== 26S proteasome non-ATPase regulatory subunit 3 homolog B (RPN3B), Arabidopsis thaliana ==

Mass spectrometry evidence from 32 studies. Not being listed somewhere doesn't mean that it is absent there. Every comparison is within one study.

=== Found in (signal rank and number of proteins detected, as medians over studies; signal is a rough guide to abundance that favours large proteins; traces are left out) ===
- seed: rank 580 of 7800 (1 study)
- root: rank 1200 of 6600 (5 studies, 650 to 2000)
- seedling (Arabidopsis thaliana with Actinacidiphila bryophytorum): rank 1100 of 2400 (1 study)
- seedling (Arabidopsis thaliana with Actinacidiphila cocklensis): rank 1200 of 2400 (1 study)
- dry seed: rank 1300 of 2800 (1 study)
- mature pollen: rank 1600 of 3700 (1 study)
- cell suspension culture: rank 1800 of 4800 (1 study)
- cultured cells: rank 1900 of 5100 (2 studies, 1500 to 2200)
- shoot: rank 2000 of 5200 (4 studies, 1200 to 2600)
- seedling: rank 2500 of 4900 (12 studies, middle half 2000 to 2800)
- whole plant: rank 2600 of 4600 (5 studies, 2000 to 4000)

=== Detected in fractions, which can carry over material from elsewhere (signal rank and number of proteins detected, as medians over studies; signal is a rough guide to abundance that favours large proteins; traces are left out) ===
- seed, polysomes: rank 960 of 6400 (1 study)
- cultured cells, clathrin-coated vesicles: rank 1000 of 3400 (1 study)
- cell suspension culture, soluble fraction: rank 1600 of 6000 (1 study)
- seed, monosomes: rank 1800 of 6300 (1 study)

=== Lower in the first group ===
- proUBQ10::sfGFP-MfnG (OMY-producing) vs wild type, in roots of 14-day-old Arabidopsis thaliana seedlings grown on MS Gelzan plates: 1.6× (n=3)
- 24 h white light vs 0 h (etiolated), in whole seedlings of Arabidopsis thaliana Col-0 grown 3 days in the dark: 2× (n=3)
- 72 h white light vs 0 h (etiolated), in whole seedlings of Arabidopsis thaliana Col-0 grown 3 days in the dark: 1.7× (n=3)

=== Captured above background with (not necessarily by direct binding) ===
- PAG1 pull-down vs untagged Col-0 control, both without ATP, in affinity purifications from Arabidopsis thaliana seedlings: 24× (n=3)
- RPT4a pull-down vs untagged Col-0 control, both without ATP, in affinity purifications from Arabidopsis thaliana seedlings: 140× (n=3)
- RPT4b pull-down vs untagged Col-0 control, both without ATP, in affinity purifications from Arabidopsis thaliana seedlings: 70× (n=3)
- PAG1 pull-down vs untagged Col-0 control, both with ATP, in affinity purifications from Arabidopsis thaliana seedlings: quantified only in PAG1 +ATP (n=3)
- RPT4a pull-down vs untagged Col-0 control, both with ATP, in affinity purifications from Arabidopsis thaliana seedlings: quantified only in RPT4a +ATP (n=3)
- 3HA-FBW2 pull-down in ago1-27 mutant vs Col-0 control, in anti-HA immunoprecipitates from Arabidopsis thaliana seedlings: quantified only in FBW2 in ago1-27 (n=4)

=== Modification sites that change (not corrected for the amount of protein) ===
- S16 phosphorylation (Q9LQR8): phosphate vs phosphate-starved, in Arabidopsis thaliana suspension cell cultures: 8.5× higher (n=4)
- T14 phosphorylation (Q9LQR8): phosphate vs phosphate-starved, in Arabidopsis thaliana suspension cell cultures: 7.9× higher (n=4)